advanced glycosylation end product-specific receptor isoform X1 (AGER) in Sus scrofa

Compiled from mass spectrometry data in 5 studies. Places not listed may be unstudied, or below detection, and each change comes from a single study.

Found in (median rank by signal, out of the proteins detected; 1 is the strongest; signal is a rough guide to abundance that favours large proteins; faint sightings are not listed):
- lung [rank 74 of 4200 (2 studies, 23 to 130)]
- lung lower lobe [rank 120 of 3200 (1 study)]
- lung [rank 120 of 2800 (2 studies, 96 to 140)]
- lung upper lobe [rank 140 of 2900 (1 study)]